Rattus norvegicus Amer2 (APC membrane recruitment protein 2)

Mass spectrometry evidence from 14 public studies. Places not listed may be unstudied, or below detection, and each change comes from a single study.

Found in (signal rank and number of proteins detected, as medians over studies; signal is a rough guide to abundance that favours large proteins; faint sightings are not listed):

cerebellum molecular layer  #420 of 5100 (1 study)
cerebellar white matter  #680 of 4900 (1 study)
spinal cord  #910 of 6700 (2 studies, 420 to 1400)
cortical neurons  #2100 of 4700 (1 study)
medial amygdala  #2400 of 4500 (1 study)
frontal cortex  #2900 of 5800 (2 studies, 2800 to 2900)
hippocampus  #3000 of 5600 (5 studies, 2700 to 3800)
nucleus accumbens  #3300 of 5900 (2 studies, 2100 to 4500)
neurointermediate lobe of pituitary  #4100 of 7800 (1 study)